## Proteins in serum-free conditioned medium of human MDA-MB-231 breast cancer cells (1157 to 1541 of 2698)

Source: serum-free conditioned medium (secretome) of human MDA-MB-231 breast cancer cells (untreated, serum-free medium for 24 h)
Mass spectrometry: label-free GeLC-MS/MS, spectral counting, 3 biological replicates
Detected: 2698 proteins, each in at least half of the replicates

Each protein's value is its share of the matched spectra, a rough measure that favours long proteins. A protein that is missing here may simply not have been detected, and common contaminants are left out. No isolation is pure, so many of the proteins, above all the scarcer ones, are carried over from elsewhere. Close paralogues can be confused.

RAP1B/RAP1BL (Ras-related protein Rap-1b): 0.016%, found in 2 of 3; RAB1B/RAB1C (Ras-related protein Rab-1B): 0.016%; ANP32E (Acidic leucine-rich nuclear phosphoprotein 32 family member E): 0.016%; NPLOC4 (Nuclear protein localization protein 4 homolog): 0.016%; S100A11 (Protein S100-A11): 0.016%, found in 2 of 3; ADGRG6 (Adhesion G-protein coupled receptor G6): 0.016%; CHID1 (Chitinase domain-containing protein 1): 0.016%; DCTPP1 (dCTP pyrophosphatase 1): 0.016%, found in 2 of 3; VPS29 (Vacuolar protein sorting-associated protein 29): 0.016%, found in 2 of 3; NOP2 (28S rRNA (cytosine(4447)-C(5))-methyltransferase): 0.016%; HAGH (Hydroxyacylglutathione hydrolase, mitochondrial): 0.016%; NUP37 (Nucleoporin Nup37): 0.016%; ALDH2 (Aldehyde dehydrogenase, mitochondrial): 0.016%; NCAPG (Condensin complex subunit 3): 0.016%; TUBB3 (Tubulin beta-3 chain): 0.016%; OAT (Ornithine aminotransferase, mitochondrial): 0.016%; ARPC5 (Actin-related protein 2/3 complex subunit 5): 0.016%, found in 2 of 3; LOXL4 (Lysyl oxidase homolog 4): 0.016%; SERBP1 (SERPINE1 mRNA-binding protein 1): 0.016%; SEC31A (Protein transport protein Sec31A): 0.016%; CDV3 (Protein CDV3 homolog): 0.016%; MTA2 (Metastasis-associated protein MTA2): 0.016%; THBS3 (Thrombospondin-3): 0.016%; PTPRM (Receptor-type tyrosine-protein phosphatase mu): 0.016%; POFUT1 (GDP-fucose protein O-fucosyltransferase 1): 0.016%; PCK2/PCK1 (Phosphoenolpyruvate carboxykinase [GTP], mitochondrial): 0.016%; FUS (RNA-binding protein FUS): 0.016%.
TRAP1 (Heat shock protein 75 kDa, mitochondrial): 0.016%; CRKL (Crk-like protein): 0.016%; DBN1 (Drebrin): 0.016%; ITPA (Inosine triphosphate pyrophosphatase): 0.015%, found in 2 of 3; CNBP (CCHC-type zinc finger nucleic acid binding protein): 0.015%, found in 2 of 3; RPS28 (Small ribosomal subunit protein eS28): 0.015%, found in 2 of 3; ABHD14B (Putative protein-lysine deacylase ABHD14B): 0.015%, found in 2 of 3; PPP2R2A/PPP2R2D/PPP2R2C (Serine/threonine-protein phosphatase 2A 55 kDa regulatory subunit B alpha isoform): 0.015%; NIBAN1 (Protein Niban 1): 0.015%; TMOD3 (Tropomodulin-3): 0.015%; LAMP1 (Lysosome-associated membrane glycoprotein 1): 0.015%; DERA (Deoxyribose-phosphate aldolase): 0.015%; GMFB (Glia maturation factor beta): 0.015%, found in 2 of 3; SERPINB8/SERPINI2 (Serpin B8): 0.015%; LTBP2 (Latent-transforming growth factor beta-binding protein 2): 0.015%; MXRA8 (Matrix remodeling-associated protein 8): 0.015%; FLRT2 (Leucine-rich repeat transmembrane protein FLRT2): 0.015%; PSMD8 (26S proteasome non-ATPase regulatory subunit 8): 0.015%; ACBD3 (Golgi resident protein GCP60): 0.015%; TBCB (Tubulin-folding cofactor B): 0.015%; SKP1 (S-phase kinase-associated protein 1): 0.015%; H3C1/H3C15/H3-3A/… (Histone H3.1): 0.015%; FNTA (Protein farnesyltransferase/geranylgeranyltransferase type-1 subunit alpha): 0.015%; SF3A3 (Splicing factor 3A subunit 3): 0.015%; QDPR (Dihydropteridine reductase): 0.015%; PPT2 (Lysosomal thioesterase PPT2): 0.015%; PRKAR1A (cAMP-dependent protein kinase type I-alpha regulatory subunit): 0.015%.
RAB6A (Ras-related protein Rab-6A): 0.015%; NUCKS1 (Nuclear ubiquitous casein and cyclin-dependent kinase substrate 1): 0.015%; IGFBP3 (Insulin-like growth factor-binding protein 3): 0.015%; GALNS (N-acetylgalactosamine-6-sulfatase): 0.015%; CPPED1 (Serine/threonine-protein phosphatase CPPED1): 0.015%; KLC1 (Kinesin light chain 1): 0.015%; ARMT1 (Damage-control phosphatase ARMT1): 0.015%; ARPC1A (Actin-related protein 2/3 complex subunit 1A): 0.015%; CD2AP (CD2-associated protein): 0.015%; ALDH7A1 (Alpha-aminoadipic semialdehyde dehydrogenase): 0.015%; PLCG1 (1-phosphatidylinositol 4,5-bisphosphate phosphodiesterase gamma-1): 0.015%; REXO2 (Oligoribonuclease, mitochondrial): 0.015%; MCTS1 (Malignant T-cell-amplified sequence 1): 0.015%, found in 2 of 3; AAMP (Angio-associated migratory cell protein): 0.015%; DKC1 (H/ACA ribonucleoprotein complex subunit DKC1): 0.015%; IFIT2 (Interferon-induced protein with tetratricopeptide repeats 2): 0.015%; NAA50 (N-alpha-acetyltransferase 50): 0.015%, found in 2 of 3; PHGDH (D-3-phosphoglycerate dehydrogenase): 0.015%; RBM25 (RNA-binding protein 25): 0.015%; MCM6 (DNA replication licensing factor MCM6): 0.015%; RPS11 (Small ribosomal subunit protein uS17): 0.015%, found in 2 of 3; SRI (Sorcin): 0.015%, found in 2 of 3; RPS15A (Small ribosomal subunit protein uS8): 0.015%, found in 2 of 3; MRTO4 (mRNA turnover protein 4 homolog): 0.015%; MYH10 (Myosin-10): 0.015%; RPS21 (Small ribosomal subunit protein eS21): 0.015%, found in 2 of 3; AK1/AK5 (Adenylate kinase isoenzyme 1): 0.015%, found in 2 of 3.
LAMA3 (Laminin subunit alpha-3): 0.015%, found in 2 of 3; HSPA6/HSPA7 (Heat shock 70 kDa protein 6): 0.015%; PRPS2 (Ribose-phosphate pyrophosphokinase 2): 0.015%; PDLIM7 (PDZ and LIM domain protein 7): 0.015%, found in 2 of 3; CD59 (CD59 glycoprotein): 0.014%; EIF4G2 (Eukaryotic translation initiation factor 4 gamma 2): 0.014%; SNRPA (U1 small nuclear ribonucleoprotein A): 0.014%; PTK2/PTK2B (Focal adhesion kinase 1): 0.014%; FAM20C (Extracellular serine/threonine protein kinase FAM20C): 0.014%; SUSD5 (Sushi domain-containing protein 5): 0.014%; RSU1 (Ras suppressor protein 1): 0.014%; GALM (Galactose mutarotase): 0.014%; NRCAM (Neuronal cell adhesion molecule): 0.014%; USP39 (Ubiquitin carboxyl-terminal hydrolase 39): 0.014%; PPIE (Peptidyl-prolyl cis-trans isomerase E): 0.014%; CBFB (Core-binding factor subunit beta): 0.014%, found in 2 of 3; CA13 (Carbonic anhydrase 13): 0.014%; NHERF1 (Na(+)/H(+) exchange regulatory cofactor NHE-RF1): 0.014%; COPS5 (COP9 signalosome complex subunit 5): 0.014%; STK24 (Serine/threonine-protein kinase 24): 0.014%; ADAM17 (Disintegrin and metalloproteinase domain-containing protein 17): 0.014%; INHBB (Inhibin beta B chain): 0.014%; KCTD12/KCTD8 (BTB/POZ domain-containing protein KCTD12): 0.014%; LAMP2 (Lysosome-associated membrane glycoprotein 2): 0.014%; SAA2 (Serum amyloid A-2 protein): 0.014%, found in 2 of 3; RPL19 (Large ribosomal subunit protein eL19): 0.014%; COPS3 (COP9 signalosome complex subunit 3): 0.014%.
SLC39A10 (Zinc transporter ZIP10): 0.014%; GFUS (GDP-L-fucose synthase): 0.014%; OLFML2A (Olfactomedin-like protein 2A): 0.014%; EPHA4 (Ephrin type-A receptor 4): 0.014%; STXBP2 (Syntaxin-binding protein 2): 0.014%; S100A13 (Protein S100-A13): 0.014%, found in 2 of 3; POMGNT1 (Protein O-linked-mannose beta-1,2-N-acetylglucosaminyltransferase 1): 0.014%; HPCAL1/HPCA (Hippocalcin-like protein 1): 0.014%, found in 2 of 3; B4GALT1 (Beta-1,4-galactosyltransferase 1): 0.014%; CZIB (CXXC motif containing zinc binding protein): 0.014%, found in 2 of 3; CLTA (Clathrin light chain A): 0.014%; HLA-B (HLA class I histocompatibility antigen, B alpha chain): 0.014%; PDXK (Pyridoxal kinase): 0.014%; F3 (Tissue factor): 0.014%; CPSF6 (Cleavage and polyadenylation specificity factor subunit 6): 0.013%; RPIA (Ribose-5-phosphate isomerase): 0.013%; ABR (Active breakpoint cluster region-related protein): 0.013%; NPC1 (NPC intracellular cholesterol transporter 1): 0.013%; NCAPD2/FKBP4 (Condensin complex subunit 1): 0.013%; PPM1F (Protein phosphatase 1F): 0.013%; RAB14 (Ras-related protein Rab-14): 0.013%, found in 2 of 3; GCNT1 (Beta-1,3-galactosyl-O-glycosyl-glycoprotein beta-1,6-N-acetylglucosaminyltransferase): 0.013%; GCLM (Glutamate--cysteine ligase regulatory subunit): 0.013%; CPNE1 (Copine-1): 0.013%; COL8A1 (Collagen alpha-1(VIII) chain): 0.013%; LANCL1 (Glutathione S-transferase LANCL1): 0.013%; SDHA (Succinate dehydrogenase [ubiquinone] flavoprotein subunit, mitochondrial): 0.013%.
GALNT3 (Polypeptide N-acetylgalactosaminyltransferase 3): 0.013%; RPS7 (Small ribosomal subunit protein eS7): 0.013%, found in 2 of 3; FHIT (Bis(5'-adenosyl)-triphosphatase): 0.013%, found in 2 of 3; CD63 (CD63 antigen): 0.013%; CLUH (Clustered mitochondria protein homolog): 0.013%; HMGCS1/HMGCS2 (Hydroxymethylglutaryl-CoA synthase, cytoplasmic): 0.013%; PPCS (Phosphopantothenate--cysteine ligase): 0.013%; ITGA5 (Integrin alpha-5): 0.013%; RBM3 (RNA-binding protein 3): 0.013%, found in 2 of 3; EEF1E1 (Eukaryotic translation elongation factor 1 epsilon-1): 0.013%, found in 2 of 3; EIF1/EIF1B (Eukaryotic translation initiation factor 1): 0.013%, found in 2 of 3; PAIP1 (Polyadenylate-binding protein-interacting protein 1): 0.013%; ECI1 (Enoyl-CoA delta isomerase 1, mitochondrial): 0.013%; WDR5 (WD repeat-containing protein 5): 0.013%; GSTM3 (Glutathione S-transferase Mu 3): 0.013%; SCFD1 (Sec1 family domain-containing protein 1): 0.013%; SAA1 (Serum amyloid A-1 protein): 0.013%, found in 2 of 3; ADAM15 (Disintegrin and metalloproteinase domain-containing protein 15): 0.013%, found in 2 of 3; RBMX/RBMXL2/RBMXL3 (RNA-binding motif protein, X chromosome): 0.013%, found in 2 of 3; UBA2 (SUMO-activating enzyme subunit 2): 0.013%; ALYREF (THO complex subunit 4): 0.013%; SRP14 (Signal recognition particle 14 kDa protein): 0.013%; PRPF4 (U4/U6 small nuclear ribonucleoprotein Prp4): 0.013%; GNPTG (N-acetylglucosamine-1-phosphotransferase subunit gamma): 0.013%; PTMA (Prothymosin alpha): 0.013%, found in 2 of 3; DYNLL1 (Dynein light chain 1, cytoplasmic): 0.013%, found in 2 of 3; DEK (Protein DEK): 0.013%.
RBBP9 (Serine hydrolase RBBP9): 0.013%, found in 2 of 3; NRBP1 (Nuclear receptor-binding protein): 0.013%; DNAJB11 (DnaJ homolog subfamily B member 11): 0.013%; TTC38 (Tetratricopeptide repeat protein 38): 0.013%; DHPS (Deoxyhypusine synthase): 0.013%; UCHL5 (Ubiquitin carboxyl-terminal hydrolase isozyme L5): 0.013%; TUBA1A/TUBA3D/TUBA3C/… (Tubulin alpha-1A chain): 0.013%; PSMD4/PIPSL (26S proteasome non-ATPase regulatory subunit 4): 0.013%; PITRM1 (Presequence protease, mitochondrial): 0.013%; DSP (Desmoplakin): 0.013%; SUMF2 (Inactive C-alpha-formylglycine-generating enzyme 2): 0.013%; EIF4B (Eukaryotic translation initiation factor 4B): 0.013%; DBNL (Drebrin-like protein): 0.013%; VSTM2L (V-set and transmembrane domain-containing protein 2-like protein): 0.013%; AKR1C1 (Aldo-keto reductase family 1 member C1): 0.013%; SAE1 (SUMO-activating enzyme subunit 1): 0.013%; PLRG1 (Pleiotropic regulator 1): 0.013%; TUBB6 (Tubulin beta-6 chain): 0.013%; NOP56 (Nucleolar protein 56): 0.013%; DDX3X/DDX3Y/DDX4 (ATP-dependent RNA helicase DDX3X): 0.013%; IPO11 (Importin-11): 0.013%; TUBB8 (Tubulin beta-8 chain): 0.013%; TSG101 (Tumor susceptibility gene 101 protein): 0.013%; CDK2/CDK15/CDK14 (Cyclin-dependent kinase 2): 0.013%; DYNLL2 (Dynein light chain 2, cytoplasmic): 0.013%, found in 2 of 3; RPL23A (Large ribosomal subunit protein uL23): 0.013%, found in 2 of 3; LGALS8 (Galectin-8): 0.013%, found in 2 of 3.
CHST3 (Carbohydrate sulfotransferase 3): 0.013%; ATP6V1B2 (V-type proton ATPase subunit B, brain isoform): 0.013%; GNAS/GNAL (Guanine nucleotide-binding protein G(s) subunit alpha isoforms XLas): 0.012%; TIPRL (TIP41-like protein): 0.012%; ATP6V1C1/ATP6V1C2 (V-type proton ATPase subunit C 1): 0.012%; EIF2S2 (Eukaryotic translation initiation factor 2 subunit 2): 0.012%, found in 2 of 3; BOLA2 (BolA-like protein 2): 0.012%, found in 2 of 3; SUB1 (Activated RNA polymerase II transcriptional coactivator p15): 0.012%, found in 2 of 3; EIF3K (Eukaryotic translation initiation factor 3 subunit K): 0.012%, found in 2 of 3; TRNT1 (CCA tRNA nucleotidyltransferase 1, mitochondrial): 0.012%; MICA (MHC class I polypeptide-related sequence A): 0.012%; SRSF3 (Serine/arginine-rich splicing factor 3): 0.012%, found in 2 of 3; CNN2 (Calponin-2): 0.012%; GEMIN5 (Gem-associated protein 5): 0.012%; RPL17 (Large ribosomal subunit protein uL22): 0.012%; CUL5 (Cullin-5): 0.012%; HEBP2 (Heme-binding protein 2): 0.012%; SELENBP1 (Methanethiol oxidase): 0.012%; C4B (Complement C4-B): 0.012%; UBA6 (Ubiquitin-like modifier-activating enzyme 6): 0.012%; AIMP2 (Aminoacyl tRNA synthase complex-interacting multifunctional protein 2): 0.012%; RAB5C (Ras-related protein Rab-5C): 0.012%; GNB2 (Guanine nucleotide-binding protein G(I)/G(S)/G(T) subunit beta-2): 0.012%; HSPBP1 (Hsp70-binding protein 1): 0.012%; HNRNPM (Heterogeneous nuclear ribonucleoprotein M): 0.012%; EPS8L2 (Epidermal growth factor receptor kinase substrate 8-like protein 2): 0.012%; SDC2 (Syndecan-2): 0.012%.
TOP1/TOP1MT (DNA topoisomerase 1): 0.012%; OVCA2 (Esterase OVCA2): 0.012%; PDCD10 (Programmed cell death protein 10): 0.012%; RIGI (Antiviral innate immune response receptor RIG-I): 0.012%; DENR (Density-regulated protein): 0.012%; PHYHD1 (Phytanoyl-CoA dioxygenase domain-containing protein 1): 0.012%; EXOSC7 (Exosome complex component RRP42): 0.012%; PPP3CA (Protein phosphatase 3 catalytic subunit alpha): 0.012%; NIT1 (Deaminated glutathione amidase): 0.012%; EHD4 (EH domain-containing protein 4): 0.012%; HYI (Putative hydroxypyruvate isomerase): 0.012%; NSF (Vesicle-fusing ATPase): 0.012%; PYGM (Glycogen phosphorylase, muscle form): 0.012%; CST2 (Cystatin-SA): 0.012%, found in 2 of 3; RPS17 (Small ribosomal subunit protein eS17): 0.012%, found in 2 of 3; EDF1 (Endothelial differentiation-related factor 1): 0.012%, found in 2 of 3; DYNC1LI1 (Cytoplasmic dynein 1 light intermediate chain 1): 0.012%; EIF1AX/EIF1AY (Eukaryotic translation initiation factor 1A, X-chromosomal): 0.012%, found in 2 of 3; RNASE4 (Ribonuclease 4): 0.012%, found in 2 of 3; DUSP3 (Dual specificity protein phosphatase 3): 0.012%, found in 2 of 3; RPL18 (Large ribosomal subunit protein eL18): 0.012%, found in 2 of 3; PSMD14 (26S proteasome non-ATPase regulatory subunit 14): 0.012%; CD151 (CD151 antigen): 0.012%; ERAP2 (Endoplasmic reticulum aminopeptidase 2): 0.012%; FJX1 (Four-jointed box protein 1): 0.012%; CIAPIN1 (Anamorsin): 0.012%; AP3D1 (AP-3 complex subunit delta-1): 0.012%.
PPIH (Peptidyl-prolyl cis-trans isomerase H): 0.012%, found in 2 of 3; MCMBP (Mini-chromosome maintenance complex-binding protein): 0.012%; RPL14 (Large ribosomal subunit protein eL14): 0.012%; CDK6 (Cyclin-dependent kinase 6): 0.012%; SRSF2/SRSF8 (Serine/arginine-rich splicing factor 2): 0.012%; PPME1 (Protein phosphatase methylesterase 1): 0.012%; TSKU (Tsukushi): 0.012%; ACACA (Acetyl-CoA carboxylase 1): 0.011%; EBF2 (Transcription factor COE2): 0.011%; AGO2 (Protein argonaute-2): 0.011%; GTF2I/GTF2IRD2/GTF2IRD2B (General transcription factor II-I): 0.011%; CSNK2A1/CSNK2A3 (Casein kinase II subunit alpha): 0.011%; HIBADH (3-hydroxyisobutyrate dehydrogenase, mitochondrial): 0.011%; EML4 (Echinoderm microtubule-associated protein-like 4): 0.011%; TJP2 (Tight junction protein 2): 0.011%; KYAT3 (Kynurenine--oxoglutarate transaminase 3): 0.011%; PARVA/PARVB (Alpha-parvin): 0.011%; EEF1A2 (Elongation factor 1-alpha 2): 0.011%; NDNF (Protein NDNF): 0.011%; STAT1/STAT4 (Signal transducer and activator of transcription 1-alpha/beta): 0.011%; SGTA (Small glutamine-rich tetratricopeptide repeat-containing protein alpha): 0.011%; SEMA6B (Semaphorin-6B): 0.011%; PODXL (Podocalyxin): 0.011%; BCAT2 (Branched-chain-amino-acid aminotransferase, mitochondrial): 0.011%; MCM3 (DNA replication licensing factor MCM3): 0.011%; CD82 (CD82 antigen): 0.011%; UFD1 (Ubiquitin recognition factor in ER-associated degradation protein 1): 0.011%.
ZC3HAV1 (Zinc finger CCCH-type antiviral protein 1): 0.011%; NCBP1 (Nuclear cap-binding protein subunit 1): 0.011%; XPO5 (Exportin-5): 0.011%; RIC8A (Chaperone Ric-8A): 0.011%; GET3 (ATPase GET3): 0.011%; FAM20B (Glycosaminoglycan xylosylkinase): 0.011%; MYBBP1A (Myb-binding protein 1A): 0.011%; SMARCC2 (SWI/SNF complex subunit SMARCC2): 0.011%; NELL2 (Protein kinase C-binding protein NELL2): 0.011%; RRP9 (U3 small nucleolar RNA-interacting protein 2): 0.011%; PCBD1 (Pterin-4-alpha-carbinolamine dehydratase): 0.011%, found in 2 of 3; CASK (Peripheral plasma membrane protein CASK): 0.011%; NHLRC2 (NHL repeat-containing protein 2): 0.011%; RAB21 (Ras-related protein Rab-21): 0.011%; PRKACA/PRKACG (cAMP-dependent protein kinase catalytic subunit alpha): 0.011%; LSM6 (U6 snRNA-associated Sm-like protein LSm6): 0.011%, found in 2 of 3; PFDN2 (Prefoldin subunit 2): 0.011%, found in 2 of 3; SCP2 (Sterol carrier protein 2): 0.011%, found in 2 of 3; KPNA6/KPNA5 (Importin subunit alpha-7): 0.011%; PTPN1 (Tyrosine-protein phosphatase non-receptor type 1): 0.011%, found in 2 of 3; RHOG (Rho-related GTP-binding protein RhoG): 0.011%, found in 2 of 3; SNRPE (Small nuclear ribonucleoprotein E): 0.011%, found in 2 of 3; RBM8A (RNA-binding protein 8A): 0.011%, found in 2 of 3; AFM (Afamin): 0.011%; CASP3 (Caspase-3): 0.011%; NLE1 (Notchless protein homolog 1): 0.011%; PPIC (Peptidyl-prolyl cis-trans isomerase C): 0.011%.
SAFB (Scaffold attachment factor B1): 0.011%; IFI35 (Interferon-induced 35 kDa protein): 0.011%; PITPNA (Phosphatidylinositol transfer protein alpha isoform): 0.011%; DNAJC3 (DnaJ homolog subfamily C member 3): 0.011%; AIFM1 (Apoptosis-inducing factor 1, mitochondrial): 0.011%; MARCKS (Myristoylated alanine-rich C-kinase substrate): 0.011%; F11R (Junctional adhesion molecule A): 0.011%; NCDN (Neurochondrin): 0.011%; PPP1R7 (Protein phosphatase 1 regulatory subunit 7): 0.011%; GOLGB1/CGAS (Golgin subfamily B member 1): 0.011%; NAGA (Alpha-N-acetylgalactosaminidase): 0.011%; LSR (Lipolysis-stimulated lipoprotein receptor): 0.011%; ARHGAP1 (Rho GTPase-activating protein 1): 0.011%; GMPPB (Mannose-1-phosphate guanylyltransferase catalytic subunit beta): 0.011%; TUBA4A (Tubulin alpha-4A chain): 0.011%; ASPH (Aspartyl/asparaginyl beta-hydroxylase): 0.011%; CUL3 (Cullin-3): 0.011%; FBLN1 (Fibulin-1): 0.011%; ECE1 (Endothelin-converting enzyme 1): 0.011%; FERMT2 (Fermitin family homolog 2): 0.011%; STAMBP (STAM-binding protein): 0.01%; RAD50 (DNA repair protein RAD50): 0.01%; TCERG1/TCERG1L (Transcription elongation regulator 1): 0.01%; CDON (Cell adhesion molecule-related/down-regulated by oncogenes): 0.01%; PPP1CB (Serine/threonine-protein phosphatase PP1-beta catalytic subunit): 0.01%; PHF5A (PHD finger-like domain-containing protein 5A): 0.01%, found in 2 of 3; RPL27A (Large ribosomal subunit protein uL15): 0.01%, found in 2 of 3.
IGF2 (Insulin-like growth factor 2): 0.01%, found in 2 of 3; TXLNA (Alpha-taxilin): 0.01%; CCBE1 (Collagen and calcium-binding EGF domain-containing protein 1): 0.01%; EPHB4 (Ephrin type-B receptor 4): 0.01%; EIF2B2 (Translation initiation factor eIF2B subunit beta): 0.01%; HSD17B10 (3-hydroxyacyl-CoA dehydrogenase type-2): 0.01%; SRP9 (Signal recognition particle 9 kDa protein): 0.01%, found in 2 of 3; CDH1 (Cadherin-1): 0.01%, found in 2 of 3; TRAPPC3 (Trafficking protein particle complex subunit 3): 0.01%, found in 2 of 3; RPL35A (Large ribosomal subunit protein eL33): 0.01%, found in 2 of 3; VTA1 (Vacuolar protein sorting-associated protein VTA1 homolog): 0.01%; AP3B1/AP3B2 (AP-3 complex subunit beta-1): 0.01%; UPP1 (Uridine phosphorylase 1): 0.01%; CD81 (CD81 antigen): 0.01%, found in 2 of 3; S100A16 (Protein S100-A16): 0.01%, found in 2 of 3; PDGFC (Platelet-derived growth factor C): 0.01%; DCTN4 (Dynactin subunit 4): 0.01%; PDS5A (Sister chromatid cohesion protein PDS5 homolog A): 0.01%; DSC2 (Desmocollin-2): 0.01%; GALE (UDP-glucose 4-epimerase): 0.01%; JUP (Junction plakoglobin): 0.01%; AP3M1 (AP-3 complex subunit mu-1): 0.01%; SMARCA5 (SWI/SNF-related matrix-associated actin-dependent regulator of chromatin subfamily A member 5): 0.01%; NCSTN (Nicastrin): 0.01%; RAB2A (Ras-related protein Rab-2A): 0.01%, found in 2 of 3; ABCE1 (ATP-binding cassette sub-family E member 1): 0.01%; HMCN1 (Hemicentin-1): 0.01%.
ZG16B (Pancreatic adenocarcinoma up-regulated factor): 0.01%; SPOCK3 (Testican-3): 0.01%; CA2 (Carbonic anhydrase 2): 0.01%; RAD23A (UV excision repair protein RAD23 homolog A): 0.01%; UBE2E3/UBE2E2 (Ubiquitin-conjugating enzyme E2 E3): 0.01%; AMIGO2 (Amphoterin-induced protein 2): 0.01%; NOMO2/NOMO3/NOMO1 (BOS complex subunit NOMO2): 0.01%; SEMA4D (Semaphorin-4D): 0.01%; SRRM2 (Serine/arginine repetitive matrix protein 2): 0.01%; EXOSC4 (Exosome complex component RRP41): 0.01%; ATP6AP1 (V-type proton ATPase subunit S1): 0.01%; KIAA0319L (Dyslexia-associated protein KIAA0319-like protein): 0.01%; ZPR1 (Zinc finger protein ZPR1): 0.0099%; GYG1 (Glycogenin-1): 0.0099%; BAG2 (BAG family molecular chaperone regulator 2): 0.0099%, found in 2 of 3; GRWD1 (Glutamate-rich WD repeat-containing protein 1): 0.0099%; RFTN1 (Raftlin): 0.0099%; TCEA1/TCEA2 (Transcription elongation factor A protein 1): 0.0099%; ZYX (Zyxin): 0.0099%; MGAT4B (Alpha-1,3-mannosyl-glycoprotein 4-beta-N-acetylglucosaminyltransferase B): 0.0099%; TOP2B (DNA topoisomerase 2-beta): 0.0099%; SDC1 (Syndecan-1): 0.0098%; CHRDL1 (Chordin-like protein 1): 0.0098%; NUP93 (Nuclear pore complex protein Nup93): 0.0098%; WDR48 (WD repeat-containing protein 48): 0.0098%; MMS19 (MMS19 nucleotide excision repair protein homolog): 0.0098%; DIS3 (Exosome complex exonuclease RRP44): 0.0098%.
MAP2K1 (Dual specificity mitogen-activated protein kinase kinase 1): 0.0097%; KPNA3 (Importin subunit alpha-4): 0.0097%; TMSB4X (Thymosin beta-4): 0.0097%, found in 2 of 3; EIF2B3 (Translation initiation factor eIF2B subunit gamma): 0.0097%; SYNE1 (Nesprin-1): 0.0097%; DNAJC8 (DnaJ homolog subfamily C member 8): 0.0096%; RPL22 (Large ribosomal subunit protein eL22): 0.0096%, found in 2 of 3.